# Rattus norvegicus Msrb1 (Methionine-R-sulfoxide reductase B1) [Q52KJ8]

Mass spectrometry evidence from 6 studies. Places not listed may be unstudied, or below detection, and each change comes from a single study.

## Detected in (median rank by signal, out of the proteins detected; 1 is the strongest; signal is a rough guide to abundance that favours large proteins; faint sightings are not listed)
  skeletal muscle; #1000 of 1700 (1 study)
  kidney; #2200 of 5100 (3 studies, 1300 to 2500)
  liver; #2300 of 3500 (2 studies, 1700 to 3000)

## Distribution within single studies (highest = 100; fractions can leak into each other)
  skeletal muscle 100, kidney 54, liver 14, spleen 6, down to brain 4

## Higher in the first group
  3 h after oleic acid vs before treatment — lung tissue of rats — 2.4-fold (n=3)

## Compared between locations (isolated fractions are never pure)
  kidney vs lung — Rattus norvegicus — 9.7-fold higher (n=8, technical repeats)
  lung vs kidney — Rattus norvegicus — 5-fold lower (n=4)
  testis vs kidney — Rattus norvegicus — quantified only in kidney (n=4)